Proteins in prefrontal cortex grey matter of older men without neurological disease (1 to 487 of 1463)

Grey matter from Brodmann area 9 of the prefrontal cortex was taken from post-mortem brains of men over 60 with no neurological disease. Proteins were released by trypsin applied directly to a small spot on frozen tissue sections and measured by label-free mass spectrometry. The method targets a defined grey matter area, which includes neurons, glia, blood vessels and extracellular matrix.

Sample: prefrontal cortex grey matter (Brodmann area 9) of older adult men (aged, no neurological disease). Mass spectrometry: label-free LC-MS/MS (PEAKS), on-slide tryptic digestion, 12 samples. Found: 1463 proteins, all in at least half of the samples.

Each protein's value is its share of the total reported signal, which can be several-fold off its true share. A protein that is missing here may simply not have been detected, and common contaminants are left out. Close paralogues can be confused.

GAPDH [P04406]: 2.9%; DPYSL2 [Q16555]: 2.6%; GFAP [P14136]: 2.5%; SPTAN1 [Q13813]: 2.5%; CKB [P12277]: 2.4%; STXBP1 [P61764]: 2%; MBP [P02686]: 1.9%; SPTBN1 [Q01082]: 1.7%; HBA1 [P69905]: 1.7%; ATP5F1A [P25705]: 1.6%; ATP5F1B [P06576]: 1.6%; CLTC [Q00610]: 1.6%; ALDOA [P04075]: 1.6%; HBB [P68871]: 1.5%.
PKM [P14618]: 1.5%; AHCYL1 [O43865]: 1.5%; SYN1 [P17600]: 1.4%; CNP [P09543]: 1.4%; SLC25A11 [Q02978]: 1.4%; PLP1 [P60201]: 1.1%; GNAO1 [P09471]: 1%; UCHL1 [P09936]: 0.93%; ACO2 [Q99798]: 0.79%; NEFL [P07196]: 0.79%; ATP1A3 [P13637]: 0.78%; YWHAE [P62258]: 0.76%; NSF [P46459]: 0.75%; HK1 [P19367]: 0.71%.
LDHB [P07195]: 0.7%; CAMK2A [Q9UQM7]: 0.66%; NEFM [P07197]: 0.65%; ALDOC [P09972]: 0.63%; EEF2 [P13639]: 0.63%; HSPA8 [P11142]: 0.62%; ATP1A1 [P05023]: 0.61%; ATP6V1A [P38606]: 0.6%; MDH1 [P40925]: 0.59%; GDI1 [P31150]: 0.53%; DNM1 [Q05193]: 0.52%; STX1B [P61266]: 0.51%; GOT2 [P00505]: 0.51%; HSPD1 [P10809]: 0.51%.
MAP2 [P11137]: 0.5%; ATP1B1 [P05026]: 0.5%; MDH2 [P40926]: 0.49%; GPI [P06744]: 0.49%; NCAM1 [P13591]: 0.47%; PGK1 [P00558]: 0.44%; TUBB4A [P04350]: 0.43%; DYNC1H1 [Q14204]: 0.42%; INA [Q16352]: 0.41%; GPM6A [P51674]: 0.41%; CNTN1 [Q12860]: 0.4%; YWHAZ [P63104]: 0.4%; TUBA4A [P68366]: 0.39%; MAP1B [P46821]: 0.39%.
SYN2 [Q92777]: 0.38%; SLC1A2 [P43004]: 0.35%; GOT1 [P17174]: 0.35%; VDAC1 [P21796]: 0.34%; ALB [P02768]: 0.34%; TUBB3 [Q13509]: 0.34%; TUBB [P07437]: 0.33%; ATP6V1B2 [P21281]: 0.33%; ENO1 [P06733]: 0.32%; ANK2 [Q01484]: 0.32%; PACSIN1 [Q9BY11]: 0.31%; PPP1R7 [Q15435]: 0.31%; TUBB2A [Q13885]: 0.31%; HSP90AA1 [P07900]: 0.3%.
ANXA6 [P08133]: 0.3%; UBE2L3 [P68036]: 0.29%; EPB41L3 [Q9Y2J2]: 0.29%; CS [O75390]: 0.29%; ATP6V0A1 [Q93050]: 0.28%; PLEC [Q15149]: 0.28%; SLC25A3 [Q00325]: 0.28%; GLUD1 [P00367]: 0.28%; SYP [P08247]: 0.27%; YWHAG [P61981]: 0.27%; UQCRC1 [P31930]: 0.26%; ENO2 [P09104]: 0.26%; SEPTIN7 [Q16181]: 0.26%; VDAC2 [P45880]: 0.25%.
SNAP25 [P60880]: 0.25%; PRDX2 [P32119]: 0.24%; LDHA [P00338]: 0.24%; THY1 [P04216]: 0.24%; CRMP1 [Q14194]: 0.24%; UBA1 [P22314]: 0.23%; ATP1A2 [P50993]: 0.22%; PEBP1 [P30086]: 0.22%; PRDX1 [Q06830]: 0.22%; H4C1 [P62805]: 0.22%; PRDX3 [P30048]: 0.22%; COX4I1 [P13073]: 0.21%; AQP4 [P55087]: 0.21%; NFASC [O94856]: 0.21%.
STX1A [Q16623]: 0.21%; TNR [Q92752]: 0.2%; AP2B1 [P63010]: 0.2%; ATP5PO [P48047]: 0.19%; PRDX6 [P30041]: 0.19%; ATP5F1C [P36542]: 0.19%; SH3GL2 [Q99962]: 0.19%; UQCRC2 [P22695]: 0.19%; CKMT1A [P12532]: 0.18%; CRYAB [P02511]: 0.18%; CFL1 [P23528]: 0.18%; IDH2 [P48735]: 0.18%; HSPA12A [O43301]: 0.18%; PYGB [P11216]: 0.17%.
MAP1A [P78559]: 0.17%; NDUFB4 [O95168]: 0.17%; ATP5PB [P24539]: 0.17%; HSPA9 [P38646]: 0.16%; IGSF8 [Q969P0]: 0.16%; TPPP [O94811]: 0.16%; GAP43 [P17677]: 0.16%; PRDX5 [P30044]: 0.16%; AK4 [P27144]: 0.16%; NNT [Q13423]: 0.16%; NDUFS1 [P28331]: 0.15%; AP2M1 [Q96CW1]: 0.15%; VSNL1 [P62760]: 0.15%; AP2A1 [O95782]: 0.15%.
ALDH2 [P05091]: 0.15%; PARK7 [Q99497]: 0.15%; ADD1 [P35611]: 0.15%; GLS [O94925]: 0.15%; VIM [P08670]: 0.15%; SNAP91 [O60641]: 0.15%; YWHAH [Q04917]: 0.14%; DDAH1 [O94760]: 0.14%; MAPT [P10636]: 0.14%; HSPA5 [P11021]: 0.14%; SLC25A12 [O75746]: 0.14%; MT-CO2 [P00403]: 0.14%; AMPH [P49418]: 0.14%; SCRN1 [Q12765]: 0.14%.
PFKP [Q01813]: 0.14%; SLC1A3 [P43003]: 0.13%; PDHB [P11177]: 0.13%; IDH3A [P50213]: 0.13%; ATP6V0D1 [P61421]: 0.13%; PGAM1 [P18669]: 0.13%; OXCT1 [P55809]: 0.13%; YWHAB [P31946]: 0.13%; ATP5PD [O75947]: 0.13%; QDPR [P09417]: 0.13%; CANX [P27824]: 0.13%; CRYM [Q14894]: 0.12%; ALDH6A1 [Q02252]: 0.12%; ACAT1 [P24752]: 0.12%.
GNB1 [P62873]: 0.12%; GLUL [P15104]: 0.12%; SYNPO [Q8N3V7]: 0.12%; VDAC3 [Q9Y277]: 0.12%; GSTP1 [P09211]: 0.12%; CTSD [P07339]: 0.12%; NAPB [Q9H115]: 0.12%; NCDN [Q9UBB6]: 0.12%; COX5A [P20674]: 0.11%; PCMT1 [P22061]: 0.11%; VCP [P55072]: 0.11%; NDRG2 [Q9UN36]: 0.11%; C4A [P0C0L4]: 0.11%; SEPTIN3 [Q9UH03]: 0.11%.
DNM1L [O00429]: 0.11%; COX6C [P09669]: 0.11%; PPP3CA [Q08209]: 0.11%; CYC1 [P08574]: 0.11%; PPP2R1A [P30153]: 0.11%; EPB41L1 [Q9H4G0]: 0.1%; SEPTIN5 [Q99719]: 0.1%; SEPTIN11 [Q9NVA2]: 0.1%; HADHA [P40939]: 0.1%; ADD2 [P35612]: 0.1%; ATP2B2 [Q01814]: 0.1%; ACTN1 [P12814]: 0.1%; IMMT [Q16891]: 0.1%; TUFM [P49411]: 0.1%.
MAOB [P27338]: 0.099%; CISD1 [Q9NZ45]: 0.099%; RTN4 [Q9NQC3]: 0.099%; HSPA1A [P08107]: 0.098%; PFKM [P08237]: 0.098%; ATP6V1E1 [P36543]: 0.097%; MAPK1 [P28482]: 0.097%; NDUFA9 [Q16795]: 0.097%; SOD2 [P04179]: 0.096%; RTN1 [Q16799]: 0.096%; ABAT [P80404]: 0.096%; PHB1 [P35232]: 0.095%; CAND1 [Q86VP6]: 0.095%; HSP90AB1 [P08238]: 0.095%.
DLST [P36957]: 0.094%; PDIA3 [P30101]: 0.093%; PSAP [P07602]: 0.092%; RAB3A [P20336]: 0.092%; PDHA1 [P08559]: 0.092%; SLC25A4 [P12235]: 0.092%; CNDP2 [Q96KP4]: 0.091%; PHB2 [Q99623]: 0.091%; EEF1A2 [Q05639]: 0.089%; AP2A2 [O94973]: 0.089%; TKT [P29401]: 0.088%; MGST3 [O14880]: 0.088%; GDA [Q9Y2T3]: 0.087%; PTPRZ1 [P23471]: 0.086%.
TAGLN3 [Q9UI15]: 0.084%; ATP2B1 [P20020]: 0.082%; DNAJC5 [Q9H3Z4]: 0.079%; KIF5C [O60282]: 0.078%; DLAT [P10515]: 0.078%; SFXN1 [Q9H9B4]: 0.077%; FSCN1 [Q16658]: 0.077%; DLD [P09622]: 0.077%; ATP6V1C1 [P21283]: 0.077%; SYNJ1 [O43426]: 0.075%; SV2A [Q7L0J3]: 0.075%; HNRNPA2B1 [P22626]: 0.075%; SNCB [Q16143]: 0.075%; CBR1 [P16152]: 0.074%.
CADM3 [Q8N126]: 0.074%; NDUFV1 [P49821]: 0.074%; NDUFA4 [O00483]: 0.073%; ATP6V1H [Q9UI12]: 0.073%; BIN1 [O00499]: 0.073%; SYT1 [P21579]: 0.073%; TPI1 [P60174]: 0.073%; GSN [P06396]: 0.072%; SEPTIN8 [Q92599]: 0.071%; MAPRE3 [Q9UPY8]: 0.071%; PFN2 [P35080]: 0.071%; SNCA [P37840]: 0.071%; SLC17A7 [Q9P2U7]: 0.071%; FH [P07954]: 0.07%.
SV2B [Q7L1I2]: 0.07%; SEPTIN2 [Q15019]: 0.07%; SYNGAP1 [Q96PV0]: 0.068%; ATP1B2 [P14415]: 0.067%; HSPE1 [P61604]: 0.066%; PLCB1 [Q9NQ66]: 0.066%; ATP2B4 [P23634]: 0.065%; NDUFS2 [O75306]: 0.065%; PSD3 [Q9NYI0]: 0.065%; RTN3 [O95197]: 0.065%; ACOT7 [O00154]: 0.064%; ATP5F1D [P30049]: 0.064%; ATP2A2 [P16615]: 0.064%; KIF1A [Q12756]: 0.063%.
PSAT1 [Q9Y617]: 0.063%; MARCKS [P29966]: 0.063%; CD47 [Q08722]: 0.063%; ATP6AP1 [Q15904]: 0.062%; OPA1 [O60313]: 0.062%; L1CAM [P32004]: 0.062%; ARPC4 [P59998]: 0.061%; DPYSL3 [Q14195]: 0.061%; PEA15 [Q15121]: 0.061%; DPYSL5 [Q9BPU6]: 0.061%; FTH1 [P02794]: 0.061%; SLC3A2 [P08195]: 0.061%; YWHAQ [P27348]: 0.061%; PPIA [P62937]: 0.06%.
NPEPPS [P55786]: 0.06%; ALDH7A1 [P49419]: 0.059%; GDI2 [P50395]: 0.058%; CA2 [P00918]: 0.058%; CCT6A [P40227]: 0.057%; CEND1 [Q8N111]: 0.057%; HINT1 [P49773]: 0.057%; MYO5A [Q9Y4I1]: 0.057%; RAB7A [P51149]: 0.057%; NEFH [P12036]: 0.057%; COX6A1 [P12074]: 0.057%; DSTN [P60981]: 0.056%; NRCAM [Q92823]: 0.056%; PRKCA [P17252]: 0.055%.
CADM2 [Q8N3J6]: 0.055%; ATL1 [Q8WXF7]: 0.055%; CCT3 [P49368]: 0.055%; HSP90B1 [P14625]: 0.055%; PRNP [P04156]: 0.054%; ADD3 [Q9UEY8]: 0.054%; NDUFA10 [O95299]: 0.053%; OXR1 [Q8N573]: 0.053%; SUCLA2 [Q9P2R7]: 0.053%; COX7A2 [P14406]: 0.053%; AP2S1 [P53680]: 0.053%; DLG4 [P78352]: 0.052%; VCAN [P13611]: 0.052%; CCT8 [P50990]: 0.051%.
PRRT2 [Q7Z6L0]: 0.051%; ALDH5A1 [P51649]: 0.051%; SEPTIN9 [Q9UHD8]: 0.05%; DPP6 [P42658]: 0.05%; SNTA1 [Q13424]: 0.05%; CAMK2B [Q13554]: 0.05%; NDUFA13 [Q9P0J0]: 0.05%; SLC25A5 [P05141]: 0.05%; SYNGR1 [O43759]: 0.05%; ATP6V1D [Q9Y5K8]: 0.05%; RAB2A [P61019]: 0.05%; COX5B [P10606]: 0.049%; CCT5 [P48643]: 0.049%; ECHS1 [P30084]: 0.049%.
GJA1 [P17302]: 0.049%; TOMM70 [O94826]: 0.049%; ANXA5 [P08758]: 0.049%; ARF3 [P61204]: 0.048%; NAPG [Q99747]: 0.048%; IAH1 [Q2TAA2]: 0.048%; CAMKV [Q8NCB2]: 0.048%; TWF2 [Q6IBS0]: 0.047%, seen in 10 of 12; EIF4A2 [Q14240]: 0.047%; IDH3B [O43837]: 0.047%; PGRMC1 [O00264]: 0.047%; GSTO1 [P78417]: 0.046%; CAP2 [P40123]: 0.046%; HSPB1 [P04792]: 0.046%.
SRI [P30626]: 0.045%; HSPA4 [P34932]: 0.045%; CLU [P10909]: 0.045%; SH3GLB2 [Q9NR46]: 0.044%; MOG [Q16653]: 0.044%; HSPH1 [Q92598]: 0.044%; CCT2 [P78371]: 0.044%; NDUFS3 [O75489]: 0.044%; CNTNAP1 [P78357]: 0.044%; CLTA [P09496]: 0.044%; PFN1 [P07737]: 0.044%; HADHB [P55084]: 0.043%; GRIA2 [P42262]: 0.043%; AKAP13 [Q12802]: 0.043%.
USP5 [P45974]: 0.042%; STIP1 [P31948]: 0.042%; VPS35 [Q96QK1]: 0.042%; SLC25A6 [P12236]: 0.042%; ACTN4 [O43707]: 0.042%; VAMP2 [P63027]: 0.041%; RAP2A [P10114]: 0.041%; SLC25A22 [Q9H936]: 0.041%; PGM1 [P36871]: 0.04%; DYNLL2 [Q96FJ2]: 0.04%; NCKAP1 [Q9Y2A7]: 0.04%; GDAP1 [Q8TB36]: 0.04%; GSTM3 [P21266]: 0.039%; CAMK2D [Q13557]: 0.039%.
CYFIP2 [Q96F07]: 0.039%; CCT4 [P50991]: 0.039%; ACTR2 [P61160]: 0.039%; NDUFB10 [O96000]: 0.039%; SIRT2 [Q8IXJ6]: 0.038%; CAPZB [P47756]: 0.038%; RAB10 [P61026]: 0.038%; CADPS [Q9ULU8]: 0.038%; SIRPA [P78324]: 0.038%; AKR1B1 [P15121]: 0.038%; MAP2K1 [Q02750]: 0.037%; KBTBD11 [O94819]: 0.037%; H3-3A [P84243]: 0.037%; OTUB1 [Q96FW1]: 0.037%.
PHF24 [Q9UPV7]: 0.037%; SPTBN2 [O15020]: 0.037%; GPD2 [P43304]: 0.037%; CLTB [P09497]: 0.037%; NIPSNAP2 [O75323]: 0.036%; CD9 [P21926]: 0.036%; GNG2 [P59768]: 0.036%; PRKAR2B [P31323]: 0.036%; FARSB [Q9NSD9]: 0.036%; HNRNPK [P61978]: 0.036%; BASP1 [P80723]: 0.036%; SLC12A5 [Q9H2X9]: 0.036%; GPM6B [Q13491]: 0.036%; TBCB [Q99426]: 0.036%.
HPRT1 [P00492]: 0.036%; PGM2L1 [Q6PCE3]: 0.035%; CYCS [P99999]: 0.035%; EHD3 [Q9NZN3]: 0.035%; DBN1 [Q16643]: 0.035%; NIPSNAP1 [Q9BPW8]: 0.035%; EEF1G [P26641]: 0.035%; OPCML [Q14982]: 0.035%; SDHA [P31040]: 0.035%; NPTN [Q9Y639]: 0.034%; ATP5MF [P56134]: 0.034%; ETFB [P38117]: 0.034%; ALDH9A1 [P49189]: 0.033%; FABP3 [P05413]: 0.033%.
CCT7 [Q99832]: 0.033%; ACTBL2 [Q562R1]: 0.033%; EPHX1 [P07099]: 0.033%; LANCL1 [O43813]: 0.033%; CKM [P06732]: 0.033%; CSRP1 [P21291]: 0.033%; FLOT2 [Q14254]: 0.033%; SNCG [O76070]: 0.032%; CORO1A [P31146]: 0.032%; WDR1 [O75083]: 0.032%; PGD [P52209]: 0.032%; NDUFV2 [P19404]: 0.032%; AK1 [P00568]: 0.032%; ATP5ME [P56385]: 0.032%.
NDUFS8 [O00217]: 0.032%; NCAM2 [O15394]: 0.031%; PHGDH [O43175]: 0.031%; CTNNA2 [P26232]: 0.03%; UQCR10 [Q9UDW1]: 0.03%; LSAMP [Q13449]: 0.03%; ATP6V0C [P27449]: 0.03%; NDUFAB1 [O14561]: 0.03%; PTPA [Q15257]: 0.03%; RUFY3 [Q7L099]: 0.03%; FABP7 [O15540]: 0.03%; SCAMP5 [Q8TAC9]: 0.03%; CD81 [P60033]: 0.029%; UGP2 [Q16851]: 0.029%.
TCP1 [P17987]: 0.029%; SKP1 [P63208]: 0.029%; BCAN [Q96GW7]: 0.029%; PURA [Q00577]: 0.028%; DNM3 [Q9UQ16]: 0.028%; IDH3G [P51553]: 0.028%; TALDO1 [P37837]: 0.028%; NAPA [P54920]: 0.028%; MYH10 [P35580]: 0.028%; ALDH4A1 [P30038]: 0.028%; EPN1 [Q9Y6I3]: 0.028%; OGDH [Q02218]: 0.028%; HSPA2 [P54652]: 0.028%; SDHB [P21912]: 0.028%.
MAG [P20916]: 0.028%; PALM [O75781]: 0.027%; BSG [P35613]: 0.027%; NME2 [P22392]: 0.027%; DCTN2 [Q13561]: 0.027%; CTNNB1 [P35222]: 0.027%; SUCLG1 [P53597]: 0.027%; NDUFB3 [O43676]: 0.027%; HNRNPU [Q00839]: 0.027%; TUBA8 [Q9NY65]: 0.026%; ARPC2 [O15144]: 0.026%; CALR [P27797]: 0.026%; FBXO2 [Q9UK22]: 0.026%; VAPA [Q9P0L0]: 0.026%.
FLOT1 [O75955]: 0.026%; MAP6 [Q96JE9]: 0.025%; NDUFS7 [O75251]: 0.025%; NDUFC2 [O95298]: 0.025%; UBE2N [P61088]: 0.025%; LY6H [O94772]: 0.025%; APMAP [Q9HDC9]: 0.025%; NDUFA5 [Q16718]: 0.025%; PHYHIP [Q92561]: 0.025%; P4HB [P07237]: 0.025%; ARL6IP5 [O75915]: 0.025%; ME3 [Q16798]: 0.025%; NDUFB5 [O43674]: 0.024%; PDXP [Q96GD0]: 0.024%.
CAPZA2 [P47755]: 0.024%; NDUFB8 [O95169]: 0.024%; ATP5MG [O75964]: 0.024%; BSN [Q9UPA5]: 0.024%; LGALS1 [P09382]: 0.024%; OMG [P23515]: 0.024%; SYNGR3 [O43761]: 0.023%; NDUFA6 [P56556]: 0.023%; NDUFB9 [Q9Y6M9]: 0.023%; SLC8A2 [Q9UPR5]: 0.023%; PAFAH1B1 [P43034]: 0.023%; ATP5MK [Q96IX5]: 0.023%; RAP1GDS1 [P52306]: 0.023%; ANXA7 [P20073]: 0.023%.
GPX4 [P36969]: 0.023%; ARPC3 [O15145]: 0.023%; NEGR1 [Q7Z3B1]: 0.023%; GNG7 [O60262]: 0.022%; AARS1 [P49588]: 0.022%; MAPK3 [P27361]: 0.022%; CYB5R3 [P00387]: 0.022%; GANAB [Q14697]: 0.022%; LETM1 [O95202]: 0.022%; NDUFA12 [Q9UI09]: 0.022%; KIAA0513 [O60268]: 0.022%.

Glycolytic enzymes such as GAPDH, aldolase and pyruvate kinase sit near the top alongside brain-type creatine kinase, reflecting the high energy demand of cortex. Neuronal and synaptic proteins (STXBP1, synapsin-1, neurofilaments, MAP2), the astrocyte marker GFAP and myelin proteins (MBP, PLP1, CNP) show that neurons, astrocytes and oligodendrocytes are all sampled. Hemoglobin chains come from blood remaining in the post-mortem tissue.